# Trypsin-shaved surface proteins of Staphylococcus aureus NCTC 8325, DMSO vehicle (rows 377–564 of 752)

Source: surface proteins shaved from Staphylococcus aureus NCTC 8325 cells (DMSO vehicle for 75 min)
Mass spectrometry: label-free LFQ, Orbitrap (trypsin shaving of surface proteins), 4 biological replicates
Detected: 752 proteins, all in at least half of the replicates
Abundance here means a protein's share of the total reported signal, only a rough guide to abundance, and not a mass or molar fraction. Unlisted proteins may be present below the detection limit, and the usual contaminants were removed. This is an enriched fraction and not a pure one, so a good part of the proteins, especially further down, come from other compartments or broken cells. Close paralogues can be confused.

377. SAOUHSC_00485 – Hypoxanthine phosphoribosyltransferase [Q2G0R1] [0.021%]
378. codY – Global transcriptional regulator CodY [Q2FZ27] [0.021%]
379. SAOUHSC_01011 – Phosphoribosylformylglycinamidine synthase, PurS protein [Q2FZJ2] [0.021%]
380. SAOUHSC_01664 – Putative pyruvate, phosphate dikinase regulatory protein [Q2FY10] [0.021%]
381. ftsY – Signal recognition particle receptor FtsY [Q2FZ48] [0.021%]
382. isdB – Iron-regulated surface determinant protein B [Q2FZF0] [0.021%]
383. rpsQ – Small ribosomal subunit protein uS17 [Q2FW15] [0.021%]
384. SAOUHSC_02372 – DUF2750 domain-containing protein [Q2FWC6] [0.021%]
385. nrdR – Transcriptional repressor NrdR [Q2FXP3] [0.021%]
386. SAOUHSC_01158 – DivIVA domain-containing protein [Q2FZ83] [0.02%]
387. alaS – Alanine--tRNA ligase [Q2FXV9] [0.02%]
388. trmFO – Methylenetetrahydrofolate--tRNA-(uracil-5-)-methyltransferase TrmFO [Q2FZ31] [0.019%]
389. ndk – Nucleoside diphosphate kinase [Q2FYG7] [0.019%]
390. rplP – Large ribosomal subunit protein uL16 [Q2FW13] [0.019%]
391. gpmI – 2,3-bisphosphoglycerate-independent phosphoglycerate mutase [Q2G029] [0.019%]
392. efp – Elongation factor P [Q2FY41] [0.018%]
393. SAOUHSC_02297 – S1 RNA binding domain protein [Q2FWJ5] [0.018%]
394. SAOUHSC_00483 – S1 RNA binding domain protein [Q2G0R3] [0.018%]
395. SAOUHSC_02383 – EVE domain-containing protein [Q2FWB5] [0.018%]
396. panB – 3-methyl-2-oxobutanoate hydroxymethyltransferase [Q2FV21] [0.017%]
397. SAOUHSC_02447 – Enoyl reductase (ER) domain-containing protein [Q2G2D7] [0.017%]
398. metK – S-adenosylmethionine synthase [Q2G1W4] [0.017%]
399. rpsM – Small ribosomal subunit protein uS13 [Q2FW30] [0.017%]
400. SAOUHSC_01110 – Fibrinogen-binding protein-related [Q2FZC2] [0.017%]
401. pcrA – ATP-dependent DNA helicase PcrA [Q53727] [0.017%]
402. luxS – S-ribosylhomocysteine lyase [Q2FWC3] [0.017%]
403. rnj2 – Ribonuclease J 2 [Q2FZ19] [0.017%]
404. pyrH – Uridylate kinase [Q2FZ22] [0.017%]
405. hisS – Histidine--tRNA ligase [Q2FXU4] [0.017%]
406. SAOUHSC_00444 – Nucleoid-associated protein SAOUHSC_00444 [Q2G0T4] [0.017%]
407. rplN – Large ribosomal subunit protein uL14 [Q2FW16] [0.017%]
408. hemL2 – Glutamate-1-semialdehyde 2,1-aminomutase 2 [Q2G283] [0.017%]
409. mutL – DNA mismatch repair protein MutL [Q93T05] [0.017%]
410. aspS – Aspartate--tRNA ligase [Q2FXU5] [0.016%]
411. pfkA – ATP-dependent 6-phosphofructokinase [Q2FXM8] [0.016%]
412. SAOUHSC_01178 – Phosphopantothenoylcysteine decarboxylase/phosphopantothenate--cysteine ligase [Q2G268] [0.016%]
413. arcC1 – Carbamate kinase 1 [Q2FZA9] [0.016%]
414. SAOUHSC_00562 – Phosphomethylpyrimidine kinase [Q2G0J8] [0.016%]
415. SAOUHSC_01594 – NADP-dependent oxidoreductase domain-containing protein [Q2FY71] [0.016%]
416. SAOUHSC_02962 – Tributyrin esterase, putative [Q2FUY3] [0.016%]
417. SAOUHSC_01852 – Chorismate mutase domain-containing protein [Q2G248] [0.016%]
418. qoxB – Probable quinol oxidase subunit 1 [Q2FZK0] [0.016%]
419. udk – Uridine kinase [Q2FXW6] [0.016%]
420. SAOUHSC_01259 – HTH cro/C1-type domain-containing protein [Q2FZ12] [0.016%]
421. SAOUHSC_01742 – GTP pyrophosphokinase [Q2FXU1] [0.016%]
422. rsmH – Ribosomal RNA small subunit methyltransferase H [P60393] [0.015%]
423. SAOUHSC_02790 – DUF3427 domain-containing protein [Q2FVC3] [0.015%]
424. SAOUHSC_01975 – Calcineurin-like phosphoesterase domain-containing protein [Q2G2S7] [0.015%]
425. SAOUHSC_02690 – ZinT domain-containing protein [Q2G1U8] [0.015%]
426. SAOUHSC_02895 – NmrA-like domain-containing protein [Q2FV44] [0.015%]
427. SAOUHSC_00787 – Nucleotide-binding protein SAOUHSC_00787 [Q2G039] [0.015%]
428. SAOUHSC_02423 – Probable uridylyltransferase SAOUHSC_02423 [Q2FW81] [0.015%]
429. nadE – NH(3)-dependent NAD(+) synthetase [Q2G236] [0.015%]
430. SAOUHSC_00776 – Excinuclease ABC, B subunit [Q2G050] [0.015%]
431. pheS – Phenylalanine--tRNA ligase alpha subunit [Q2FZD9] [0.015%]
432. SAOUHSC_00937 – Oligoendopeptidase F [Q2G1U3] [0.015%]
433. SAOUHSC_01646 – Glucokinase, putative [Q2FY27] [0.015%]
434. tarK – Teichoic acid ribitol-phosphate polymerase TarK [Q2G1C2] [0.014%]
435. SAOUHSC_00964 – DUF2187 domain-containing protein [Q2FZN6] [0.014%]
436. SAOUHSC_01107 – Non-canonical purine NTP pyrophosphatase [Q2FZC5] [0.014%]
437. SAOUHSC_01436 – Bacilliredoxin SAOUHSC_01436 [Q2FYK4] [0.014%]
438. SAOUHSC_00792 – Epimerase family protein SAOUHSC_00792 [Q2G035] [0.014%]
439. mnmG – tRNA uridine 5-carboxymethylaminomethyl modification enzyme MnmG [Q2FUQ3] [0.014%]
440. tdk – Thymidine kinase [Q2FWD9] [0.014%]
441. SAOUHSC_01265 – TIGR00282 family metallophosphoesterase [Q2FZ06] [0.013%]
442. SAOUHSC_01587 – Pseudouridine synthase [Q2FY78] [0.013%]
443. SAOUHSC_02652 – Enoyl reductase (ER) domain-containing protein [Q2FVQ0] [0.013%]
444. SAOUHSC_00228 – Glycosyltransferase family 2 protein [Q2G1B7] [0.013%]
445. murA – UDP-N-acetylglucosamine 1-carboxyvinyltransferase [Q2FWF4] [0.013%]
446. SAOUHSC_01973 – HD domain-containing protein [Q2G2T1] [0.013%]
447. SAOUHSC_02257 – Membrane anchored protein [Q2FWN1] [0.013%]
448. SAOUHSC_01884 – proline dehydrogenase [Q2FXG3] [0.013%]
449. lexA – LexA repressor [Q2FYU1] [0.013%]
450. SAOUHSC_01392 – ABC transporter, ATP-binding protein, putative [Q2FYP2] [0.013%]
451. SAOUHSC_02980 – Isochorismatase-like domain-containing protein [Q2G220] [0.013%]
452. SAOUHSC_03022 – UPF0312 protein SAOUHSC_03022 [Q2FUS9] [0.013%]
453. cinA – Putative competence-damage inducible protein [Q2FZ10] [0.013%]
454. SAOUHSC_02574 – 6-phosphogluconate dehydrogenase, decarboxylating [Q2G1W0] [0.012%]
455. SAOUHSC_01815 – UPF0173 metal-dependent hydrolase SAOUHSC_01815 [Q2FXM0] [0.012%]
456. SAOUHSC_00356 – PepSY domain-containing protein [Q2G105] [0.012%]
457. lytM – Glycyl-glycine endopeptidase LytM [O33599] [0.012%]
458. SAOUHSC_01622 – Uncharacterized protein [Q2FY44] [0.012%]
459. SAOUHSC_00658 – phosphoenolpyruvate--glycerone phosphotransferase [Q2G0E8] [0.012%]
460. SAOUHSC_01982 – Ribosomal large subunit pseudouridine synthase, RluD subfamily, putative [Q2FX95] [0.012%]
461. hlgB – Gamma-hemolysin component B [Q2FVK1] [0.012%]
462. accA – Acetyl-coenzyme A carboxylase carboxyl transferase subunit alpha [Q2FXM7] [0.012%]
463. SAOUHSC_03049 – ParB-like N-terminal domain-containing protein [Q2FUQ5] [0.012%]
464. SAOUHSC_00442 – DNA polymerase III, gamma and tau subunits, putative [Q2G0T5] [0.012%]
465. SAOUHSC_01258 – DUF3388 domain-containing protein [Q2FZ13] [0.012%]
466. tgt – Queuine tRNA-ribosyltransferase [Q2FXT6] [0.012%]
467. tagX – Putative glycosyltransferase TagX [O05154] [0.011%]
468. pyrR – Bifunctional protein PyrR [Q2FZ77] [0.011%]
469. icaB – Poly-beta-1,6-N-acetyl-D-glucosamine N-deacetylase [Q9RQP7] [0.011%]
470. ebpS – Elastin-binding protein EbpS [Q2FYF1] [0.011%]
471. SAOUHSC_00287 – ABC transporter, ATP-binding protein, putative [Q2G167] [0.011%]
472. SAOUHSC_00369 – DNA-binding protein [Q2G0Z2] [0.011%]
473. engB – Probable GTP-binding protein EngB [Q2FXQ8] [0.011%]
474. SAOUHSC_01317 – NERD domain-containing protein [Q2FYV7] [0.011%]
475. SAOUHSC_02106 – Lipid II isoglutaminyl synthase (glutamine-hydrolyzing) subunit GatD [Q2FX00] [0.011%]
476. SAOUHSC_01855 – UPF0478 protein SAOUHSC_01855 [Q2G247] [0.011%]
477. prsA – Foldase protein PrsA [Q2G2S6] [0.011%]
478. SAOUHSC_01746 – Protein-export membrane protein SecDF [Q2FXT8] [0.01%]
479. SAOUHSC_02649 – CDP-glycerol glycerophosphotransferase family protein [Q2FVQ3] [0.01%]
480. SAOUHSC_01679 – Threonylcarbamoyladenosine tRNA methylthiotransferase MtaB [Q2FXZ6] [0.01%]
481. SAOUHSC_01610 – Bacilliredoxin SAOUHSC_01610 [Q2FY55] [0.01%]
482. SAOUHSC_00022 – Regulatory protein YycH domain-containing protein [Q2G2U3] [0.01%]
483. hemE – Uroporphyrinogen decarboxylase [Q2FXA3] [0.01%]
484. mutS – DNA mismatch repair protein MutS [Q2FYZ9] [0.01%]
485. murE – UDP-N-acetylmuramoyl-L-alanyl-D-glutamate--L-lysine ligase [Q2FZP6] [0.01%]
486. SAOUHSC_02855 – LysM domain protein [Q2FV81] [0.0099%]
487. SAOUHSC_01901 – Transaldolase [Q2FXE8] [0.0099%]
488. SAOUHSC_02150 – Thioredoxin family protein [Q2FWX1] [0.0098%]
489. rpmD – Large ribosomal subunit protein uL30 [P0A0G2] [0.0097%]
490. hemB – Delta-aminolevulinic acid dehydratase [Q2FXR3] [0.0096%]
491. divIB – Cell division protein DivIB [Q2FZ91] [0.0095%]
492. SAOUHSC_01027 – DUF697 domain-containing protein [Q2FZH7] [0.0095%]
493. SAOUHSC_01214 – Ribosome biogenesis GTPase A [Q2FZ39] [0.0094%]
494. SAOUHSC_01577 – Conserved hypothetical phage protein [Q2FY87] [0.0094%]
495. SAOUHSC_00729 – ABC transporter, ATP-binding protein [Q2G091] [0.0093%]
496. SAOUHSC_01016 – Phosphoribosylglycinamide formyltransferase, putative [Q2FZI7] [0.0093%]
497. lipA – Lipoyl synthase [Q2FZX4] [0.0093%]
498. SAOUHSC_00982 – isochorismate synthase [Q2FZL8] [0.0091%]
499. groES – Co-chaperonin GroES [Q2FWN3] [0.009%]
500. prfC – Peptide chain release factor 3 [Q2FZP4] [0.009%]
501. asp23 – Alkaline shock protein 23 [Q2FW66] [0.0088%]
502. cgoX – Coproporphyrinogen III oxidase [Q2FXA5] [0.0087%]
503. SAOUHSC_01709 – Acetyl-CoA carboxylase, biotin carboxylase, putative [Q2FXX1] [0.0086%]
504. SAOUHSC_01895 – Putative uncharacterized protein [Q2FXF4] [0.0086%]
505. SAOUHSC_00779 – UvrABC system protein B [Q2G047] [0.0085%]
506. nusG – Transcription termination/antitermination protein NusG [Q2G0P2] [0.0085%]
507. SAOUHSC_00613 – Iron compound ABC transporter, substrate-binding protein, putative [Q2G0F6] [0.0085%]
508. chdC – Coproheme decarboxylase [Q2G0J1] [0.0083%]
509. dltD – Protein DltD [Q2FZW3] [0.0083%]
510. saeS – Histidine protein kinase SaeS [Q2G2U1] [0.0083%]
511. SAOUHSC_01711 – Carboxyltransferase domain-containing protein [Q2FXW9] [0.0081%]
512. sodA – Superoxide dismutase [Mn] 1 [P0A0J3] [0.0081%]
513. purA – Adenylosuccinate synthetase [Q2G1S3] [0.008%]
514. SAOUHSC_01969 – YtxH domain-containing protein [Q2G2T0] [0.0079%]
515. SAOUHSC_00086 – 3-ketoacyl-acyl carrier protein reductase, putative [Q2G1M1] [0.0079%]
516. SAOUHSC_00634 – ABC transporter, substrate-binding protein, putative [Q2G2D8] [0.0079%]
517. SAOUHSC_02681 – Nitrate reductase, alpha subunit [Q2FVM1] [0.0078%]
518. SAOUHSC_02448 – Alpha/beta hydrolase [Q2G2D6] [0.0077%]
519. hchA – Protein/nucleic acid deglycase HchA [Q2G0M7] [0.0077%]
520. SAOUHSC_00617 – Uncharacterized protein [Q2G0F2] [0.0076%]
521. dltC – D-alanyl carrier protein [Q2FZW4] [0.0075%]
522. rlmN – Probable dual-specificity RNA methyltransferase RlmN [Q2FZ66] [0.0075%]
523. SAOUHSC_02859 – 3-hydroxy-3-methylglutaryl coenzyme A reductase [Q2FV77] [0.0073%]
524. SAOUHSC_01256 – Insulinase family protein [Q2FZ15] [0.0073%]
525. SAOUHSC_02778 – Uncharacterized oxidoreductase SAOUHSC_02778 [Q2FVD5] [0.0073%]
526. SAOUHSC_01648 – Uncharacterized protein [Q2FY25] [0.0073%]
527. SAOUHSC_01014 – Amidophosphoribosyltransferase [Q2FZI9] [0.0073%]
528. trpS – Tryptophan--tRNA ligase [Q2FZQ7] [0.0073%]
529. SAOUHSC_00542 – Cof-type HAD-IIB family hydrolase [Q2G0L8] [0.0072%]
530. SAOUHSC_02218 – Conserved hypothetical phage protein [Q2FWR2] [0.0072%]
531. era – GTPase Era [Q2FY06] [0.0071%]
532. SAOUHSC_01061 – Uncharacterized protein [Q2G1Y7] [0.0071%]
533. SAOUHSC_01615 – DNA repair protein RecN [Q2FY50] [0.0071%]
534. SAOUHSC_00890 – Kinase [Q2FZV0] [0.007%]
535. tmk – Thymidylate kinase [Q2G230] [0.0068%]
536. SAOUHSC_00927 – Oligopeptide ABC transporter, substrate-binding protein, putative [Q2FZR3] [0.0068%]
537. SAOUHSC_00164 – Sce7725 family protein [Q2G1G0] [0.0067%]
538. SAOUHSC_01575 – Helix-turn-helix domain protein [Q2FY89] [0.0067%]
539. araB – Ribulokinase [Q2G0M6] [0.0065%]
540. xseA – Exodeoxyribonuclease 7 large subunit [Q2FY46] [0.0065%]
541. SAOUHSC_01408 – TelA-like protein SAOUHSC_01408 [Q2FYM7] [0.0065%]
542. argR – Arginine repressor [Q2FY49] [0.0065%]
543. SAOUHSC_00192 – Coagulase [Q2G1D3] [0.0061%]
544. SAOUHSC_00844 – Lipoprotein [Q2FZZ0] [0.0061%]
545. smc – Chromosome partition protein Smc [Q2FZ49] [0.006%]
546. SAOUHSC_01858 – tRNA-binding domain-containing protein [Q2FXI8] [0.006%]
547. tagH – Teichoic acids export ATP-binding protein TagH [Q2G2L1] [0.006%]
548. zwf – Glucose-6-phosphate 1-dehydrogenase [Q2FY66] [0.006%]
549. topA – DNA topoisomerase 1 [Q2FZ32] [0.006%]
550. SAOUHSC_02080 – Bacteriophage L54a, antirepressor, putative [Q2FX25] [0.0059%]
551. SAOUHSC_01979 – HTH cro/C1-type domain-containing protein [Q2FX98] [0.0059%]
552. sl11 – Staphylococcal superantigen-like 11 [Q2G0X4] [0.0058%]
553. SAOUHSC_00616 – AB hydrolase-1 domain-containing protein [Q2G0F3] [0.0058%]
554. SAOUHSC_00482 – Septum formation initiator family protein [Q2G0R4] [0.0058%]
555. dabA – Probable inorganic carbon transporter subunit DabA [Q2G0W1] [0.0057%]
556. cysS – Cysteine--tRNA ligase [Q2G2M6] [0.0056%]
557. SAOUHSC_01427 – Probable CtpA-like serine protease [Q2FYL3] [0.0055%]
558. rsfS – Ribosomal silencing factor RsfS [Q2G298] [0.0055%]
559. SAOUHSC_01766 – Folylpolyglutamate synthase/dihydrofolate synthase, putative [Q2FXR9] [0.0055%]
560. mtlD – Mannitol-1-phosphate 5-dehydrogenase [Q2FW96] [0.0055%]
561. SAOUHSC_00003 – Uncharacterized protein [Q2G276] [0.0054%]
562. SAOUHSC_02619 – ABC transporter domain-containing protein [Q2FVS3] [0.0053%]
563. fni – Isopentenyl-diphosphate delta-isomerase [Q2FVR9] [0.0052%]
564. SAOUHSC_01454 – 5'-3' exonuclease [Q2FYJ1] [0.0051%]